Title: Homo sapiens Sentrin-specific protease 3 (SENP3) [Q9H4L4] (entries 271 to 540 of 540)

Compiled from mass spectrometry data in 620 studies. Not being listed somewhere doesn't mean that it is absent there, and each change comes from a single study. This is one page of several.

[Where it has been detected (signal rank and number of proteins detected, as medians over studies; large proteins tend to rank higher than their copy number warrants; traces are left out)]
- MV4-11 cells  #3700 of 7000 (4 studies, 3200 to 4200)
- Calu-3 cells (Homo sapiens with Severe acute respiratory syndrome coronavirus 2)  #3800 of 7400 (3 studies, 3800 to 4900)
- iPSC-derived astrocytes (Homo sapiens with JC polyomavirus)  #3900 of 7600 (1 study)
- cholangiocytes  #3900 of 7500 (1 study)
- coronary artery endothelial cells  #3100 of 4800 (1 study)
- KBM-7 cells  #3900 of 7500 (1 study)
- UM-UC-3 cells  #3200 of 5200 (1 study)
- tonsil  #3200 of 5000 (1 study)
- glioma stem cells  #4200 of 8500 (2 studies, 3800 to 4500)
- U2OS cells  #3700 of 6700 (9 studies, middle half 3100 to 4000)
- WM239A cells  #3800 of 7200 (1 study)
- low-grade serous ovarian carcinoma cell lines  #3300 of 5500 (1 study)
- bladder cancer cell lines  #3200 of 4900 (1 study)
- NIH:OVCAR-3 cells  #3200 of 4900 (1 study)
- CaOV3 cells  #3200 of 5000 (1 study)
- glioblastoma cells  #3800 of 6800 (4 studies, 1700 to 5100)
- OECM-1 cells  #3800 of 6700 (1 study)
- urothelial cells (Homo sapiens with BK polyomavirus)  #4000 of 7500 (1 study)
- HFFF-TERT fibroblasts (Homo sapiens with human cytomegalovirus)  #3500 of 5800 (1 study)
- GAMG cells  #3900 of 7000 (2 studies)
- bone marrow mesenchymal stem cells  #3900 of 7100 (1 study)
- H441 cells  #4100 of 7700 (2 studies, 3600 to 4600)
- osteosarcoma cells  #3900 of 7100 (1 study)
- Caco-2 cells  #4000 of 7100 (2 studies, 2800 to 5200)
- urothelial cells  #4100 of 7500 (1 study)
- ovarian tumor  #4200 of 8100 (2 studies, 3900 to 4600)
- COR-L24 cells  #4400 of 8500 (1 study)
- colon organoids  #4100 of 7500 (1 study)
- mesenchymal stem cells  #4000 of 6900 (2 studies, 3300 to 4600)
- giant cell tumor of bone cells  #4000 of 7000 (1 study)
- colorectal cancer organoids  #3800 of 6300 (2 studies, 3200 to 4300)
- RS4;11 cells  #3700 of 5800 (1 study)
- naive T cells  #3500 of 5400 (1 study)
- H4 cells  #3500 of 5100 (1 study)
- iPSC-derived myoblasts  #3700 of 5700 (1 study)
- HEL cells  #3600 of 5500 (1 study)
- brain  #3900 of 6300 (1 study)
- OVCAR-8 cells  #3800 of 6000 (1 study)
- SNU-423 cells  #4000 of 6600 (1 study)
- SW1990 cells  #4100 of 7000 (1 study)
- brain organoids (Homo sapiens with Oropouche virus)  #3500 of 5200 (1 study)
- kidney tubular epithelial cells  #4700 of 9200 (1 study)
- DKFZ-BT66 cells  #3700 of 5700 (1 study)
- peripheral blood AML blasts  #3700 of 5500 (1 study)
- hESC-derived organoids  #4200 of 7200 (1 study)
- peripheral blood mononuclear cells  #3700 of 5500 (2 studies, 3600 to 3700)
- SW1463 cells  #4600 of 8600 (1 study)
- HCT-15 cells  #3600 of 5400 (1 study)
- leukemic stem/progenitor cells  #4400 of 7800 (1 study)
- metastatic pancreatic ductal adenocarcinoma tumor  #4100 of 7000 (1 study)
- skin organoid epidermis  #4200 of 7100 (1 study)
- tumor pericytes  #3700 of 5600 (1 study)
- TT cells  #4500 of 8100 (1 study)
- memory T cells  #3700 of 5500 (1 study)
- peripheral blood leukemia cells  #3700 of 5500 (1 study)
- cancer-associated fibroblasts  #4100 of 6700 (2 studies, 4000 to 4200)
- SIG-M5 cells  #3800 of 5800 (1 study)
- Calu-3 cells  #4300 of 7400 (2 studies, 4200 to 4500)
- fibroblasts (Homo sapiens with human cytomegalovirus)  #4100 of 6600 (1 study)
- CD34+ hematopoietic stem/progenitor cells  #4200 of 7000 (1 study)
- OCI-Ly1 cells  #4500 of 7900 (1 study)
- fibroblasts (Homo sapiens with Murine respirovirus)  #4400 of 7300 (1 study)
- THP-1 cells  #4000 of 6100 (5 studies, 1300 to 4700)
- MD55A3 cells  #4500 of 7700 (1 study)
- SET-2 cells  #3900 of 5900 (1 study)
- K029A cells  #4200 of 6600 (1 study)
- GSC456 glioblastoma stem cells  #4300 of 7000 (1 study)
- lymphoma cell lines  #4900 of 9100 (1 study)
- HFFF-TERT fibroblasts  #4300 of 6900 (2 studies, 3900 to 4700)
- jejunal enteroids  #4300 of 6700 (1 study)
- mesangial cells  #4400 of 6800 (1 study)
- UT-7 cells  #4000 of 5900 (1 study)
- iPSC-derived midbrain progenitor cells  #4300 of 6700 (1 study)
- OCI-AML5 cells  #4100 of 5900 (1 study)
- HEL92.1.7 cells  #4100 of 5800 (1 study)
- enteroids  #4300 of 6300 (1 study)
- SKOV3-IP1 cells  #4300 of 6300 (1 study)
- articular chondrocytes  #4600 of 7200 (1 study)
- lung tumor  #4500 of 6800 (2 studies, 4400 to 4700)
- pancreas  #4300 of 6200 (1 study)
- colorectal tumor  #5000 of 8000 (2 studies, 4100 to 5800)
- A549-hACE2 cells  #4500 of 6700 (1 study)
- foreskin fibroblasts  #4700 of 7200 (1 study)
- lung  #5200 of 8800 (1 study)
- A549-hACE2 cells (Homo sapiens with Severe acute respiratory syndrome coronavirus 2)  #4600 of 6700 (1 study)
- MFM223 and MDA-MB-231 cells  #4600 of 6900 (1 study)
- exocrine pancreas  #4600 of 6700 (1 study)
- pancreatic islets  #4700 of 6900 (1 study)
- LS1034 cells  #5100 of 7900 (1 study)
- retinal pigment epithelium  #5000 of 7100 (1 study)
- placenta barrier model  #5000 of 7200 (1 study)
- melanoma cells  #5100 of 7400 (1 study)
- iPSC-derived macrophages  #5700 of 9100 (1 study)
- Caco-2 cells (Homo sapiens with Severe acute respiratory syndrome coronavirus 2)  #5200 of 7400 (1 study)
- SEM cells  #5600 of 8100 (1 study)

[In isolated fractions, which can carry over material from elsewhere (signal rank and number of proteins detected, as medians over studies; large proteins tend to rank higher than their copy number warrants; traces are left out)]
- HEK293 cells, polysome fractions 11-20  #170 of 2300 (1 study)
- HEK293 cells, polysome fractions 9-10  #210 of 2900 (1 study)
- HEK293F cells, nucleus  #600 of 5100 (1 study)
- coronary artery endothelial cells, nucleus  #280 of 1200 (1 study)
- foreskin fibroblasts, nucleus  #680 of 4500 (1 study)
- HEK293 cells, chromatin  #760 of 4500 (1 study)
- H1299 cells, nuclear inclusions  #730 of 3300 (1 study)
- HCT116 cells, nucleus  #690 of 2700 (1 study)
- BEAS-2B cells, nucleus  #840 of 3600 (1 study)
- rhabdomyosarcoma cells, membranes  #970 of 4500 (1 study)
- U2OS cells, chromatin  #1000 of 4100 (2 studies, 740 to 1300)
- fibroblasts, nucleus (Homo sapiens with Murine respirovirus)  #1300 of 6600 (1 study)
- RPE1 cells, chromatin  #1100 of 4600 (1 study)
- HEK293T cells, extracellular vesicles  #1100 of 4200 (1 study)
- fibroblasts, nucleus  #1400 of 6600 (1 study)
- naive pluripotent stem cells, chromatin  #1300 of 5600 (1 study)
- Huh7 cells, nucleus  #1200 of 4200 (1 study)
- HEK293T cells, microsomes  #1700 of 6400 (1 study)

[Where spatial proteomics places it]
- nucleus  U2OS cells, NCI-H1975 cells, Flp-In 293 cells, HEK293 cells, SGBS adipocytes, CFBE41o- cells
- nucleus, including nucleolus  HCC827 cells, MCF7 cells, NCI-H322 cells, U251 cells

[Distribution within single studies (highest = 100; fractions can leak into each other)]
- biliary tract cancer cell lines 100, pleura cancer cell lines 78, thyroid cancer cells 76, upper aerodigestive tract cancer cell lines 69, down to autonomic ganglia cancer cell lines 36
- SUM149PT cells 100, BT-20 cells 96, MDA-MB-157 cells 93, HCC1143 cells 91, down to HCC1419 cells 54
- A375 cells 100, SK-MEL-3 cells 61, SH-4 cells 58, SK-MEL-1 cells 57, down to RPMI-7951 cells 45
- HEK293T cells 100, HCT116 cells 75, RPE1 cells 70, U2OS cells 56
- HuH-1 cells 100, HLF cells 81, HuH-6 cells 78, PH5CH hepatocytes 72, down to SNU-387 cells 39
- BLM cells 100, NCI-H2030 cells 94, K562 cells 94, NCI-H1975 cells 92, down to A431 cells 45
- MIA PaCa-2 cells 100, PANC-1 cells 79, SW1990 cells 54, Panc 10.05 cells 47, down to AsPC-1 cells 29
- HuH-1 cells 100, HLF cells 80, Huh-6 cells 78, PH5CM-LTb1 cells 76, down to SNU-387 cells 38
- fractions of neural stem cells: nucleus 100, whole 42, cytosol 24
- fractions of HEK293T cells: microsomes 100, REEP5-positive ER membrane vesicles 61, whole 36
- fractions of HEK293T cells: microsomes 100, SEC61b-positive ER membrane vesicles 47, whole 41

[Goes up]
- EBV infection (4 days) vs uninfected — primary B cells isolated from human peripheral blood and cultured — 1.3× (n=3)
- BT-549 triple-negative breast cancer cells vs non-tumorigenic MCF-10A cells — human BT-549 breast cancer cells vs human MCF-10A breast epithelial cells — 2.9× (n=9)
- invasive carcinoma vs FOXJ1-negative epithelium — laser-microdissected epithelial cells from human fallopian tube lesions and high-grade serous carcinoma — 1.6× (n=6)
- heat shock vs control — crude chromatin fraction of human HEK293 cells — 1.8× (n=3)
- heat shock followed by recovery vs control — crude chromatin fraction of human HEK293 cells — 1.6× (n=3)
- 25 µM mitragynine (24 h) vs DMSO vehicle — human HT-29 colorectal adenocarcinoma cells — 1.5× (n=5)
- 50 µM mitragynine (24 h) vs DMSO vehicle — human HT-29 colorectal adenocarcinoma cells — 1.8× (n=5)
- iPSC 201B7 vs parental dermal fibroblasts — human induced pluripotent stem cells 201B7 vs human dermal fibroblasts HDF1388 in culture — 2.2× (n=3)
- day 5 vs day 0 of doxycycline-induced NGN3 differentiation — human NGN3-inducible iPSC-derived neurons (NGN3m line) differentiated in culture — 1.7× (n=3)
- HSV-1 (MOI 1, 5 days) vs mock infection — human iPSC-derived (KOLF2.1J) neurons differentiated for 21 days — 1.7× (n=3)
- day 7 of differentiation vs day 0 iPSCs — human Ff-I01 iPSCs differentiated into hepatocyte-like cells in 2D culture — 1.3× (n=3)
- chronic BRAF-inhibitor resistant vs parental, both DMSO-treated — human K029A melanoma cells — 1.6× (n=3)
- LNCaP prostate cancer cells vs benign RWPE-1 cells, both in MEM — human LNCaP prostate cancer cells vs human RWPE-1 benign prostate epithelial cells — 1.6× (n=3)
- classical Hodgkin lymphoma cells vs small lymphocytic lymphoma cells — laser-microdissected cells from FFPE lymph node tissue of a patient with composite lymphoma — 2.5× (n=4, technical repeats)
- MDA-MB-231 triple-negative breast cancer cells vs non-tumorigenic MCF-10A cells — human MDA-MB-231 breast cancer cells vs human MCF-10A breast epithelial cells — 1.8× (n=9)
- radioresistant OE33R vs parental radiosensitive OE33P — human OE33 oesophageal adenocarcinoma cells — 1.6× (n=4)
- olaparib vs DMSO, both ARH3 knockout with 90 min H2O2 — chromatin fraction of human U2OS ARH3 knockout cells — 1.6× (n=4)

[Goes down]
- dBET6-resistant vs parental — human A1847 ovarian cancer cells — 2.7× (n=4)
- thalidomide-degrader-resistant vs parental — human A1847 ovarian cancer cells — 2.6× (n=4)
- CR-1-31-B (10 nM, 36 h) vs DMSO — human A375 melanoma cells — 2× (n=4)
- CR-1-31-B (10 nM, 36 h) vs DMSO — BRAF-inhibitor-resistant human A375R melanoma cells selected with PLX4032 — 1.9× (n=4)
- PRDX6 knockdown vs control siRNA, both with 4 Gy ionizing radiation — human A549 lung carcinoma cells — 1.7× (n=3)
- hESC-macrophage engraftment vs no macrophages, day 3 — engineered cardiac microtissues from human embryonic stem cell-derived cardiomyocytes and fibroblasts — 2× (n=7)
- day 70 vs day 0 of differentiation — human cerebral organoids derived from stem cells — 1.3× (n=4)
- day 120 vs day 0 of differentiation — human cerebral organoids derived from stem cells — 1.4× (n=4)
- menadione vs untreated — human DU145 prostate cancer cells — 1.5× (n=4)
- PSTK knockout vs wild type — human HT-1080 cells — 1.8× (n=5)
- PSTK knockout vs wild type, both treated with BSO — human HT-1080 cells — 1.8× (n=5)
- Zika virus infection vs mock, in empty-vector control cells — human Huh7.5 hepatoma cells transduced with lentivirus — 2.4× (n=4)
- dengue virus 2 infection vs mock, in empty-vector control cells — human Huh7.5 hepatoma cells transduced with lentivirus — 2.5× (n=5)
- day 7 vs day 0 of differentiation — human imBMEP-A immortalized bone marrow erythroid progenitor cells — 1.6× (n=8)
- Inflachromene (5 days) vs untreated — proliferative early-passage human IMR90 lung fibroblasts — 2× (n=3)
- DMAG-17 (3 days) vs untreated — proliferative early-passage human IMR90 lung fibroblasts — 2.1× (n=3)
- day 1 vs day 0 of neuronal differentiation — H9 human embryonic stem cells differentiating into induced neurons by NGN2 induction — 1.4× (n=2)
- day 2 vs day 0 of neuronal differentiation — H9 human embryonic stem cells differentiating into induced neurons by NGN2 induction — 1.4× (n=2)
- day 8 vs day 0 of neuronal differentiation — H9 human embryonic stem cells differentiating into induced neurons by NGN2 induction — 1.5× (n=2)
- day 10 vs day 0 of neuronal differentiation — H9 human embryonic stem cells differentiating into induced neurons by NGN2 induction — 1.4× (n=2)
- 9 days of differentiation vs undifferentiated iPSCs — human iPSC-derived NGN2-induced glial-free excitatory neurons (igNeurons) differentiated from iPSCs — 1.5× (n=3)
- day 40 neurons vs undifferentiated iPSCs — human iPSC-derived NGN2-induced glial-free excitatory neurons (igNeurons) differentiated from iPSCs — 2.6× (n=3)
- iPSC-derived endothelial cells (day 21) vs undifferentiated iPSCs — human iPSC-derived endothelial cells vs human induced pluripotent stem cells — 2× (n=3)
- day 14 of neuronal differentiation vs undifferentiated iPSCs — human KOLF2.1J iPSCs differentiated into neurons in culture — 1.5× (n=5)
- day 21 of neuronal differentiation vs undifferentiated iPSCs — human KOLF2.1J iPSCs differentiated into neurons in culture — 1.9× (n=5)
- day 28 of neuronal differentiation vs undifferentiated iPSCs — human KOLF2.1J iPSCs differentiated into neurons in culture — 2.1× (n=5)
- day 21 of differentiation vs day 0 iPSCs — human Ff-I01 iPSCs differentiated into hepatocyte-like cells in 2D culture — 1.6× (n=3)
- apical-out suspension culture vs Matrigel culture, both in differentiation medium for 6 days — human jejunal enteroids derived from adult stem cells — 2.5× (n=4)
- heat shock (0 h recovery) vs mock shock — NP-40-soluble proteins of human K562 cells — 2.2× (n=3)
- heat shock (1 h recovery) vs mock shock — NP-40-soluble proteins of human K562 cells — 3× (n=3)
- heat shock (2 h recovery) vs mock shock — NP-40-soluble proteins of human K562 cells — 2.6× (n=3)
- co-culture with neural progenitor cells vs spheroids alone — human MCF-7 breast cancer cells FACS-sorted from 3D spheroids — 1.4× (n=4)
- E14 (1 µM, 18 h) vs DMSO — human MM.1S multiple myeloma cells — 1.5× (n=4)
- IGF1 supplementation vs none, day 5 of differentiation — primary human myotubes differentiated in culture from skeletal muscle myoblasts in serum-free medium — 2× (n=4)
- IGF1 supplementation vs none, day 7 of differentiation — primary human myotubes differentiated in culture from skeletal muscle myoblasts in serum-free medium — 2× (n=4)
- day 10 vs day 1 of differentiation, with IGF1 — primary human myotubes differentiated in culture from skeletal muscle myoblasts in serum-free medium — 2.4× (n=4)
- RMC-7977 (168 h) vs DMSO — human PANC-1 pancreatic cancer cells — 1.5× (n=3)
- palbociclib alone (enlarged) vs palbociclib plus Torin1 for 6 days — human RPE1 cells arrested in G1 with palbociclib — 1.4× (n=3)
- retinoic acid (7 days) vs vehicle — human SH-SY5Y neuroblastoma cells — quantified only in vehicle 7 d (n=3)
- etoposide-resistant WERI-ETOR vs parental WERI-RB1 — human WERI-RB1 retinoblastoma cells — 2× (n=5)

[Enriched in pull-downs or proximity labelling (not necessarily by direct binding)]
- 3xFLAG-AMBRA1 pull-down vs 3xFLAG alone, both with pevonedistat — anti-FLAG pull-downs from human CHLA-266 atypical teratoid rhabdoid tumor cells — 2.2× (n=5)
- GFP-ELOF1 pull-down vs GFP alone, after UV — GFP pull-downs from chromatin-enriched fractions of human cells — quantified only in ELOF1 UV (n=4)
- mutant GFP-ELOF1 pull-down vs GFP alone, untreated — GFP pull-downs from chromatin-enriched fractions of human cells — quantified only in ELOF1 mutant (n=4)
- mutant GFP-ELOF1 pull-down vs GFP alone, after UV — GFP pull-downs from chromatin-enriched fractions of human cells — quantified only in ELOF1 mutant UV (n=4)
- guanidine-extracted ECM-enriched fraction vs tissue lysis buffer soluble fraction — engineered vascular tissues (fibrin-based 3D hydrogels) from primary human aortic smooth muscle cells, deglycosylated — 6.6× (n=7)
- HMGN5-GFP pull-down vs GFP alone — anti-GFP pull-downs from human Flp-In cells expressing GFP, induced with doxycycline — 10× (n=3)
- anti-FLAG (FLAG-TCF7L1) pull-down vs IgG control — chromatin immunoprecipitates from doxycycline-induced human H9-TCF7L1 embryonic stem cells — quantified only in FLAG-TCF7L1 (n=3)
- SRBD1-HA pull-down vs parental cells without HA tag — anti-HA pull-downs from formaldehyde-crosslinked human HAP1 cells — quantified only in SRBD1-HA bait (n=4)
- ZCCHC4-GFP pull-down vs GFP alone — anti-GFP pull-downs from human HEK293 cells expressing ZCCHC4-GFP vs anti-GFP pull-downs from human HEK293 cells expressing GFP — quantified only in ZCCHC4-GFP (n=6)
- GFP-METTL9 pull-down vs GFP alone — GFP-Trap pull-downs from human HEK-293 T-REx Flp-In cells — 9.2× (n=3)
- KAT6A wild-type pull-down vs GFP alone — anti-FLAG pull-downs from human HEK293 cells stably expressing FLAG-HA-tagged proteins — quantified only in KAT6A wild-type (n=2)
- KAT6A WH1 KQ-AA mutant pull-down vs GFP alone — anti-FLAG pull-downs from human HEK293 cells stably expressing FLAG-HA-tagged proteins — quantified only in KAT6A WH1 mutant (n=3)
- EPOP L40A pull-down vs GFP alone — anti-FLAG pull-downs from human HEK293 cells stably expressing FLAG-HA-EPOP vs anti-FLAG pull-downs from human HEK293 cells stably expressing FLAG-HA-GFP — 3.2× (n=4)
- tLT330-BirA*Flag pull-down vs BirA*Flag alone — streptavidin pull-downs from human HEK293 cells — 3.1× (n=3)
- K57A-Rlig1 pull-down vs bead control, unstressed cells — pull-downs with recombinant K57A-Rlig1 from lysates of human HEK293 Rlig1-knockout cells vs pull-downs with beads alone from lysates of human HEK293 Rlig1-knockout cells — quantified only in K57A-Rlig1 (n=3)
- anti-CCT3 IP vs mock IgG IP, nuclear fraction — pull-downs from the nuclear fraction of DSP-crosslinked human HEK293-F cells — quantified only in nucleus CCT3 (n=4)
- TurboID-RNF10 (24 h) pull-down vs TurboID-eGFP (6 h induction) pull-down — streptavidin pull-downs of biotinylated proteins from human HEK293 Flp-In cells expressing TurboID-RNF10 vs streptavidin pull-downs of biotinylated proteins from human HEK293 Flp-In cells expressing TurboID-eGFP — 2.7× (n=3)
- H1.2 pull-down vs empty beads — Strep-Tactin pull-downs from human HEK293T cell lysate — 360× (n=3)
- ZBTB11-GFP pull-down vs GFP alone — anti-GFP chromatin pull-downs from human HEK293T cells with doxycycline-induced GFP-tagged protein — quantified only in ZBTB11-GFP (n=2)
- ZBTB7A-GFP pull-down vs GFP alone — anti-GFP chromatin pull-downs from human HEK293T cells with doxycycline-induced GFP-tagged protein — quantified only in ZBTB7A-GFP (n=2)
- CEP70 CC1-2 fragment pull-down vs RAF1 control pull-down — anti-FLAG pull-downs from human HEK293T cells transfected with N-terminal Strep-Flag-tagged constructs — quantified only in CEP70 CC1-2 (n=6)
- VPS72 antibody IP vs GFP antibody IP — native mononucleosome chromatin immunoprecipitates from human HEK293T cells — 8× (n=2)
- MBD3-3xFLAG pull-down vs untagged control pull-down — anti-FLAG pull-downs from nuclear extract of human induced pluripotent stem cells — quantified only in MBD3-FLAG (n=3)
- MYB ChIP vs IgG ChIP, both DMSO-treated — ChIP pull-downs of crosslinked chromatin from human Jurkat cells — quantified only in DMSO MYB (n=4)
- MYB ChIP vs IgG ChIP, both dTAG-treated — ChIP pull-downs of crosslinked chromatin from human Jurkat cells — quantified only in dTAG MYB (n=4)
- His6-Max pull-down vs His6-GFP control pull-down — His6-tagged bait pull-downs on m-IMAC columns from human MCF-7 cell lysate — 3.3× (n=3, technical repeats)
- CXXC1 pull-down vs IgG control — anti-IgG, anti-CXXC1 and anti-SETD1 immunoprecipitations from human multiple myeloma cells — quantified only in CXXC1 IP (n=4)
- EVI1 IP vs IgG IP, in 4x PLASS control cells — anti-EVI1 immunoprecipitates from nuclear lysates of human MUTZ3 cells vs IgG control immunoprecipitates from nuclear lysates of human MUTZ3 cells — quantified only in EVI1 IP PLASS (n=3)
- EVI1 IP vs IgG IP, in 4x PLDLS cells — anti-EVI1 immunoprecipitates from nuclear lysates of human MUTZ3 cells vs IgG control immunoprecipitates from nuclear lysates of human MUTZ3 cells — quantified only in EVI1 IP PLDLS (n=3)
- TurboID-TRIM52 pull-down vs TurboID-EGFP pull-down, both with epoxomicin — streptavidin pull-downs of biotinylated proteins from human RKO cells expressing TurboID-TRIM52 vs streptavidin pull-downs of biotinylated proteins from human RKO cells expressing TurboID-EGFP — 3.7× (n=3)
- YFP-PML pull-down vs wild-type control pull-down, both untreated — anti-GFP nanobody pull-downs from nuclear extracts of human U2OS cells — 2.5× (n=4)
- YFP-PML pull-down vs wild-type control pull-down, both treated with 1 uM arsenic for 2 h — anti-GFP nanobody pull-downs from nuclear extracts of human U2OS cells — 5.1× (n=4)
- surface-biotinylated capture vs control capture, normoxia — streptavidin pull-downs from human U87MG glioma cells — 4.3× (n=3)
- endocytosed biotinylated capture vs control capture, normoxia — streptavidin pull-downs from human U87MG glioma cells — 3× (n=3)

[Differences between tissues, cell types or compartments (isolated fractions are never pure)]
- nucleus vs cytosol, resting cells — Homo sapiens CD4+ T cells — 8.9× higher (n=3)
- nucleus vs cytoplasm in mock-infected cells — Homo sapiens cultured cells — quantified only in mock nucleus (n=4)
- cultured fibroblasts vs cultured keratinocytes — Homo sapiens — 2.9× lower (n=5)
- foreskin fibroblasts vs H9 embryonic stem cells — Homo sapiens — 1.5× lower (n=3)
- foreskin fibroblasts vs HS980 embryonic stem cells — Homo sapiens — 1.4× lower (n=3)
- microsomes vs cell lysate — human HEK293T cells expressing cleavable epitope-tagged REEP5 — 2.7× higher (n=3)
- microsomes vs cell lysate — human HEK293T cells expressing cleavable epitope-tagged SEC61b — 2.3× higher (n=3)
- hepatic stellate cells vs hepatocytes — Homo sapiens — 5.9× higher (n=3)
- HUVECs vs iPSCs — Homo sapiens — 2.4× lower (n=3)
- neurites vs somata, wild-type ZNF804A — Homo sapiens iPSC-derived cortical neurons — 2.9× lower (n=5)
- KURAMOCHI vs NIHOVCAR3 cells — Homo sapiens — 1.7× higher (n=6)
- KURAMOCHI vs CAOV3 cells — Homo sapiens — 1.7× higher (n=6)
- liver sinusoidal endothelial cells vs hepatocytes — Homo sapiens — 5.3× higher (n=3)
- nucleus vs whole cell input — human neural stem cells — 2.2× higher (n=4)
- nucleus vs cytosol — human neural stem cells — 3.8× higher (n=4)
- SCC-25 cells vs HSC-6 cells — Homo sapiens — 1.7× lower (n=3)

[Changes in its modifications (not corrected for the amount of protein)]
- S169 phosphorylation (Q9H4L4): hypoxia and glucose deprivation vs normoxia and glucose-replete — human 5637 bladder cancer cells — 2.5× lower (n=3)
- S169 phosphorylation (Q9H4L4): 10% serum (10 min) vs untreated — human cardiac myocytes (HCM) in culture — 2.7× lower (n=4)
- S169 phosphorylation (Q9H4L4): 10% serum (10 min) vs untreated — human DLD-1 cells — 1.6× lower (n=4)
- S169 phosphorylation (Q9H4L4): cardiac progenitor cell EVs (30 min) vs PBS — human HMEC-1 microvascular endothelial cells — 1.7× higher (n=3)
- S169 phosphorylation (Q9H4L4): calcium ionophore-derived EVs (30 min) vs PBS — human HMEC-1 microvascular endothelial cells — 1.5× higher (n=3)
- S169 phosphorylation (Q9H4L4): activation for 15 min vs unstimulated — human Jurkat T cells — 2.3× higher (n=3)
- S169 phosphorylation (Q9H4L4): activation for 6 h vs unstimulated — human Jurkat T cells — 5.5× higher (n=3)
- S169 phosphorylation (Q9H4L4): cisplatin for 24 h vs untreated, V5 control cells — human OVCAR5 ovarian cancer cells — 2.2× higher (n=4)
- S169 phosphorylation (Q9H4L4): DYRK1B-SFB overexpression (doxycycline, 36 h) vs DYRK1B control line — human RPE1 epithelial cells — 1.3× higher (n=2)
- S169 phosphorylation (Q9H4L4): SCF (30 min) vs untreated — human skin-derived mast cells cultured from skin — 1.9× lower (n=3)
- S169 phosphorylation (Q9H4L4): SCF (30 min) vs untreated — human skin-derived mast cells cultured from foreskin tissue — 1.9× lower (n=3)
- S181 phosphorylation (Q9H4L4): hypoxia and glucose deprivation vs normoxia and glucose-replete — human 5637 bladder cancer cells — quantified only in 5637 normoxia (n=3)
- S181 phosphorylation (Q9H4L4): 10% serum (10 min) vs untreated — human cardiac myocytes (HCM) in culture — 1.7× lower (n=4)
- S181 phosphorylation (Q9H4L4): MRTX1257 (24 h) vs DMSO — human MIA PaCa-2 pancreatic cancer cells — 1.4× higher (n=4)
- S181 phosphorylation (Q9H4L4): cisplatin for 24 h vs untreated, V5 control cells — human OVCAR5 ovarian cancer cells — 5.3× higher (n=4)
- S181 phosphorylation (Q9H4L4): cisplatin for 24 h vs untreated, V5-CT45 cells — human OVCAR5 ovarian cancer cells — 5.1× higher (n=4)
- S188 phosphorylation (Q9H4L4): 30 min anti-IgM stimulation vs unstimulated, both with DMSO solvent — human BL-2 Burkitt lymphoma cells — 1.5× lower (n=2)
- S188 phosphorylation (Q9H4L4): 10% serum (10 min) vs untreated — human cardiac myocytes (HCM) in culture — 2.8× lower (n=4)
- S188 phosphorylation (Q9H4L4): 10% serum (10 min) vs untreated — human DLD-1 cells — 2.2× lower (n=4)
- S188 phosphorylation (Q9H4L4): brigatinib (2.5 µM, 24 h) vs untreated — human OVCAR-8 ovarian cancer cells — 1.5× higher (n=3)
- S212 phosphorylation (Q9H4L4): MRTX1257 (24 h) vs DMSO — human MIA PaCa-2 pancreatic cancer cells — 1.5× higher (n=4)
- S212 phosphorylation (Q9H4L4): DYRK1A(WT)-SFB overexpression vs parental — human RPE-1 retinal pigment epithelial cells — 1.5× higher (n=4)
- S212 phosphorylation (Q9H4L4): SCF (8 min) vs untreated — human skin-derived mast cells cultured from skin — 1.9× higher (n=3)
- S212 phosphorylation (Q9H4L4): SCF (8 min) vs untreated — human skin-derived mast cells cultured from foreskin tissue — 1.9× higher (n=3)
- S232 phosphorylation (Q9H4L4): activation for 15 min vs unstimulated — human Jurkat T cells — 2× higher (n=3)
- S26 phosphorylation (Q9H4L4): 10% serum (10 min) vs untreated — human cardiac myocytes (HCM) in culture — 2.3× lower (n=4)
- S307 phosphorylation (Q9H4L4): activation for 6 h vs unstimulated — human Jurkat T cells — 2.4× lower (n=3)
- S44 phosphorylation (Q9H4L4): 10% serum (10 min) vs untreated — human BT-474 cells — 2.2× higher (n=4)
- S44 phosphorylation (Q9H4L4): 10% serum (10 min) vs untreated — human cardiac myocytes (HCM) in culture — 10× higher (n=4)
- S44 phosphorylation (Q9H4L4): 10% serum (10 min) vs untreated — human DLD-1 cells — 7× higher (n=4)
- S44 phosphorylation (Q9H4L4): 10% serum (10 min) vs untreated — human HaCaT cells — 48× higher (n=4)
- S44 phosphorylation (Q9H4L4): 10% serum (10 min) vs untreated — human HepG2 cells — 4.5× higher (n=4)
- S44 phosphorylation (Q9H4L4): 10% serum (10 min) vs untreated — human ML-1 cells — 4.1× higher (n=4)
- T176 phosphorylation (Q9H4L4): 10% serum (10 min) vs untreated — human DLD-1 cells — 3.1× lower (n=4)
- T176 phosphorylation (Q9H4L4): 10 µM ALGERNON (72 h) vs untreated — human U251 glioblastoma cells — 1.6× higher (n=4)
- T353 phosphorylation (Q9H4L4): 10% serum (10 min) vs untreated — human HaCaT cells — 8.4× higher (n=4)
- Y24 phosphorylation (Q9H4L4): 10% serum (10 min) vs untreated — human DLD-1 cells — 5.6× higher (n=4)